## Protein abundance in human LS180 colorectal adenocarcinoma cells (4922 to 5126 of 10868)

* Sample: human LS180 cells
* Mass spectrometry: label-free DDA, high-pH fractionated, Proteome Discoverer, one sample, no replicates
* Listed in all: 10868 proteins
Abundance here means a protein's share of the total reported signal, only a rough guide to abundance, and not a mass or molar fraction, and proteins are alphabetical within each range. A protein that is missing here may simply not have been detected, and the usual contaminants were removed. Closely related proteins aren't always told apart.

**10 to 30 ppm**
gene	protein_id	protein_name
ABCB6	Q9NP58	ATP-binding cassette sub-family B member 6
ABI2	Q9NYB9	Abl interactor 2
ACOT8	O14734	Acyl-coenzyme A thioesterase 8
ACSM3	Q53FZ2	Acyl-coenzyme A synthetase ACSM3, mitochondrial
AGPAT1	Q99943	1-acyl-sn-glycerol-3-phosphate acyltransferase alpha
AIDA	Q96BJ3	Axin interactor, dorsalization-associated protein
AKAP11	Q9UKA4	A-kinase anchor protein 11
AKAP17A	Q02040	A-kinase anchor protein 17A
ANKRD27	Q96NW4	Ankyrin repeat domain-containing protein 27
ANKS4B	Q8N8V4	Ankyrin repeat and SAM domain-containing protein 4B
AP4E1	Q9UPM8	AP-4 complex subunit epsilon-1
APAF1	O14727	Apoptotic protease-activating factor 1
APOBEC3C	Q9NRW3	DNA dC->dU-editing enzyme APOBEC-3C
ARHGDIB	P52566	Rho GDP-dissociation inhibitor 2
ARID4B	Q4LE39	AT-rich interactive domain-containing protein 4B
ATG2A	Q2TAZ0	Autophagy-related protein 2 homolog A
ATP5MJ	P56378	ATP synthase F(0) complex subunit j, mitochondrial
AXIN1	O15169	Axin-1
AZGP1	P25311	Zinc-alpha-2-glycoprotein
B3GNT3	Q9Y2A9	N-acetyllactosaminide beta-1,3-N-acetylglucosaminyltransferase 3
BAP1	Q92560	Ubiquitin carboxyl-terminal hydrolase BAP1
BAZ2B	Q9UIF8	Bromodomain adjacent to zinc finger domain protein 2B
BET1	O15155	BET1 homolog
BIN3	Q9NQY0	Bridging integrator 3
C10orf90	Q96M02	(E2-independent) E3 ubiquitin-conjugating enzyme FATS
C11orf54	Q9H0W9	Ester hydrolase C11orf54
C6orf132	Q5T0Z8	Uncharacterized protein C6orf132
CASC3	O15234	Protein CASC3
CBLL1	Q75N03	E3 ubiquitin-protein ligase Hakai
CCPG1	Q9ULG6	Cell cycle progression protein 1
CDAN1	Q8IWY9	Codanin-1
CDX2	Q99626	Homeobox protein CDX-2
CEP97	Q8IW35	Centrosomal protein of 97 kDa
CEPT1	Q9Y6K0	Choline/ethanolaminephosphotransferase 1
CHMP2B	Q9UQN3	Charged multivesicular body protein 2b
CLK3	P49761	Dual specificity protein kinase CLK3
CLMN	Q96JQ2	Calmin
CLRN3	Q8NCR9	Clarin-3
CMTM4	Q8IZR5	CKLF-like MARVEL transmembrane domain-containing protein 4
CNTRL	Q7Z7A1	Centriolin
CRYZL1	O95825	Quinone oxidoreductase-like protein 1
CST3	P01034	Cystatin-C
CTTNBP2NL	Q9P2B4	CTTNBP2 N-terminal-like protein
CWC25	Q9NXE8	Pre-mRNA-splicing factor CWC25 homolog
CXXC1	Q9P0U4	CXXC-type zinc finger protein 1
DAG1	Q14118	Dystroglycan 1
DAPK3	O43293	Death-associated protein kinase 3
DCAF6	Q58WW2	DDB1- and CUL4-associated factor 6
DDX60	Q8IY21	Probable ATP-dependent RNA helicase DDX60
DGKZ	Q13574	Diacylglycerol kinase zeta
DIP2A	Q14689	Disco-interacting protein 2 homolog A
DIS3L	Q8TF46	DIS3-like exonuclease 1
DPH7	Q9BTV6	Diphthine methyltransferase
DR1	Q01658	Protein Dr1
DSCC1	Q9BVC3	Sister chromatid cohesion protein DCC1
DTX2	Q86UW9	Probable E3 ubiquitin-protein ligase DTX2
ECD	O95905	Protein ecdysoneless homolog
EFR3A	Q14156	Protein EFR3 homolog A
ENPP1	P22413	Ectonucleotide pyrophosphatase/phosphodiesterase family member 1
EPM2AIP1	Q7L775	EPM2A-interacting protein 1
FAM210A	Q96ND0	Protein FAM210A
FBXL3	Q9UKT7	F-box/LRR-repeat protein 3
FBXL6	Q8N531	F-box/LRR-repeat protein 6
FERMT2	Q96AC1	Fermitin family homolog 2
FIG4	Q92562	Polyphosphoinositide phosphatase
FMC1	Q96HJ9	Protein FMC1 homolog
FNTB	P49356	Protein farnesyltransferase subunit beta
GALNT4	Q8N4A0	Polypeptide N-acetylgalactosaminyltransferase 4
GCFC2	P16383	Intron Large complex component GCFC2
GCHFR	P30047	GTP cyclohydrolase 1 feedback regulatory protein
GCNT3	O95395	Beta-1,3-galactosyl-O-glycosyl-glycoprotein beta-1,6-N-acetylglucosaminyltransferase 3
GNAI1	P63096	Guanine nucleotide-binding protein G(i) subunit alpha-1
GRB10	Q13322	Growth factor receptor-bound protein 10
GRK6	P43250	G protein-coupled receptor kinase 6
GTF2A1	P52655	Transcription initiation factor IIA subunit 1
IBTK	Q9P2D0	Inhibitor of Bruton tyrosine kinase
IFT122	Q9HBG6	Intraflagellar transport protein 122 homolog
IGF1R	P08069	Insulin-like growth factor 1 receptor
IRAK4	Q9NWZ3	Interleukin-1 receptor-associated kinase 4
IRF2BPL	Q9H1B7	Probable E3 ubiquitin-protein ligase IRF2BPL
ITFG1	Q8TB96	T-cell immunomodulatory protein
JADE3	Q92613	Protein Jade-3
JUND	P17535	Transcription factor JunD
LAMB2	P55268	Laminin subunit beta-2
LDLR	P01130	Low-density lipoprotein receptor
LGALS1	P09382	Galectin-1
LIN9	Q5TKA1	Protein lin-9 homolog
LIPA	P38571	Lysosomal acid lipase/cholesteryl ester hydrolase
LMTK2	Q8IWU2	Serine/threonine-protein kinase LMTK2
LONP2	Q86WA8	Lon protease homolog 2, peroxisomal
LPCAT4	Q643R3	Lysophospholipid acyltransferase LPCAT4
LRCH4	O75427	Leucine-rich repeat and calponin homology domain-containing protein 4
LRRC41	Q15345	Leucine-rich repeat-containing protein 41
LSM1	O15116	U6 snRNA-associated Sm-like protein LSm1
LYRM4	Q9HD34	LYR motif-containing protein 4
MAP3K6	O95382	Mitogen-activated protein kinase kinase kinase 6
MAPK8	P45983	Mitogen-activated protein kinase 8
MAPKBP1	O60336	Mitogen-activated protein kinase-binding protein 1
MED18	Q9BUE0	Mediator of RNA polymerase II transcription subunit 18
MED6	O75586	Mediator of RNA polymerase II transcription subunit 6
METTL15	A6NJ78	12S rRNA N(4)-cytidine methyltransferase METTL15
MFSD10	Q14728	Major facilitator superfamily domain-containing protein 10
MOB4	Q9Y3A3	MOB-like protein phocein
MORC4	Q8TE76	MORC family CW-type zinc finger protein 4
MORF4L1	Q9UBU8	Mortality factor 4-like protein 1
MT-CO3	P00414	Cytochrome c oxidase subunit 3
MTERF3	Q96E29	Transcription termination factor 3, mitochondrial
MTFMT	Q96DP5	Methionyl-tRNA formyltransferase, mitochondrial
MTTP	P55157	Microsomal triglyceride transfer protein large subunit
NAB1	Q13506	NGFI-A-binding protein 1
NME2	P22392	Nucleoside diphosphate kinase B
NME6	O75414	Nucleoside diphosphate kinase 6
NME7	Q9Y5B8	Nucleoside diphosphate kinase homolog 7
NOM1	Q5C9Z4	Nucleolar MIF4G domain-containing protein 1
NRF1	Q16656	Nuclear respiratory factor 1
ORC2	Q13416	Origin recognition complex subunit 2
OSBPL11	Q9BXB4	Oxysterol-binding protein-related protein 11
OSER1	Q9NX31	Oxidative stress-responsive serine-rich protein 1
OXNAD1	Q96HP4	Oxidoreductase NAD-binding domain-containing protein 1
PARVB	Q9HBI1	Beta-parvin
PEX16	Q9Y5Y5	Peroxisomal membrane protein PEX16
PFN2	P35080	Profilin-2
PHF10	Q8WUB8	PHD finger protein 10
PHLDA1	Q8WV24	Pleckstrin homology-like domain family A member 1
PHLDB2	Q86SQ0	Pleckstrin homology-like domain family B member 2
PIP4K2A	P48426	Phosphatidylinositol 5-phosphate 4-kinase type-2 alpha
PLCD1	P51178	1-phosphatidylinositol 4,5-bisphosphate phosphodiesterase delta-1
PLGRKT	Q9HBL7	Plasminogen receptor (KT)
PLOD2	O00469	Procollagen-lysine,2-oxoglutarate 5-dioxygenase 2
POGLUT3	Q7Z4H8	Protein O-glucosyltransferase 3
POLR2K	P53803	DNA-directed RNA polymerases I, II, and III subunit RPABC4
PPP1R11	O60927	E3 ubiquitin-protein ligase PPP1R11
PPP1R37	O75864	Protein phosphatase 1 regulatory subunit 37
PRAF2	O60831	PRA1 family protein 2
PTPN9	P43378	Tyrosine-protein phosphatase non-receptor type 9
RAB27A	P51159	Ras-related protein Rab-27A
RABAC1	Q9UI14	Prenylated Rab acceptor protein 1
RAF1	P04049	RAF proto-oncogene serine/threonine-protein kinase
RBMX2	Q9Y388	RNA-binding motif protein, X-linked 2
RBSN	Q9H1K0	Rabenosyn-5
RC3H1	Q5TC82	Roquin-1
RMI1	Q9H9A7	RecQ-mediated genome instability protein 1
RPS6KB2	Q9UBS0	Ribosomal protein S6 kinase beta-2
RPUSD4	Q96CM3	Pseudouridylate synthase RPUSD4, mitochondrial
SCO2	O43819	Protein SCO2 homolog, mitochondrial
SEC11C	Q9BY50	Signal peptidase complex catalytic subunit SEC11C
SEMA3C	Q99985	Semaphorin-3C
SEPTIN6	Q14141	Septin-6
SHKBP1	Q8TBC3	SH3KBP1-binding protein 1
SIN3B	O75182	Paired amphipathic helix protein Sin3b
SLC35F6	Q8N357	Solute carrier family 35 member F6
SLC7A11	Q9UPY5	Cystine/glutamate transporter
SLX9	Q9NSI2	Ribosome biogenesis protein SLX9 homolog
SMG5	Q9UPR3	Nonsense-mediated mRNA decay factor SMG5
SNAPIN	O95295	SNARE-associated protein Snapin
SPC25	Q9HBM1	Kinetochore protein Spc25
SPRY1	O43609	Protein sprouty homolog 1
STK38L	Q9Y2H1	Serine/threonine-protein kinase 38-like
STRIP1	Q5VSL9	Striatin-interacting protein 1
SYNM	O15061	Synemin
TAF5L	O75529	TAF5-like RNA polymerase II p300/CBP-associated factor-associated factor 65 kDa subunit 5L
TARBP1	Q13395	tRNA (guanosine(18)-2'-O)-methyltransferase TARBP1
TBC1D1	Q86TI0	TBC1 domain family member 1
TBC1D10A	Q9BXI6	TBC1 domain family member 10A
TCAF1	Q9Y4C2	TRPM8 channel-associated factor 1
TDP1	Q9NUW8	Tyrosyl-DNA phosphodiesterase 1
TGS1	Q96RS0	Trimethylguanosine synthase
THAP12	O43422	52 kDa repressor of the inhibitor of the protein kinase
TLE5	Q08117	TLE family member 5
TMEM63B	Q5T3F8	Mechanosensitive cation channel TMEM63B
TMEM87A	Q8NBN3	Transmembrane protein 87A
TNPO2	O14787	Transportin-2
TOR4A	Q9NXH8	Torsin-4A
TRAF4	Q9BUZ4	TNF receptor-associated factor 4
TRAK2	O60296	Trafficking kinesin-binding protein 2
TRUB2	O95900	Pseudouridylate synthase TRUB2, mitochondrial
TSPAN13	O95857	Tetraspanin-13
TSR3	Q9UJK0	18S rRNA aminocarboxypropyltransferase
UBE2G2	P60604	Ubiquitin-conjugating enzyme E2 G2
UBE2S	Q16763	Ubiquitin-conjugating enzyme E2 S
UQCC1	Q9NVA1	Ubiquinol-cytochrome c reductase complex assembly factor 1
UQCC2	Q9BRT2	Ubiquinol-cytochrome c reductase complex assembly factor 2
URM1	Q9BTM9	Ubiquitin-related modifier 1
USP1	O94782	Ubiquitin carboxyl-terminal hydrolase 1
USP13	Q92995	Ubiquitin carboxyl-terminal hydrolase 13
VEZT	Q9HBM0	Vezatin
VMA21	Q3ZAQ7	Vacuolar ATPase assembly integral membrane protein VMA21
VPS25	Q9BRG1	Vacuolar protein-sorting-associated protein 25
VPS37B	Q9H9H4	Vacuolar protein sorting-associated protein 37B
VPS72	Q15906	Vacuolar protein sorting-associated protein 72 homolog
WBP2	Q969T9	WW domain-binding protein 2
WBP4	O75554	WW domain-binding protein 4
YBEY	P58557	Endoribonuclease YbeY
YIPF3	Q9GZM5	Protein YIPF3
YIPF4	Q9BSR8	Protein YIPF4
ZC3HC1	Q86WB0	Zinc finger C3HC-type protein 1
ZFP62	Q8NB50	Zinc finger protein 62 homolog
ZGPAT	Q8N5A5	Zinc finger CCCH-type with G patch domain-containing protein
ZKSCAN8	Q15776	Zinc finger protein with KRAB and SCAN domains 8
ZNF280C	Q8ND82	Zinc finger protein 280C
ZNF346	Q9UL40	Zinc finger protein 346
ZNF441	Q8N8Z8	Zinc finger protein 441
ZNF592	Q92610	Zinc finger protein 592
ZNF668	Q96K58	Zinc finger protein 668
ZNF800	Q2TB10	Zinc finger protein 800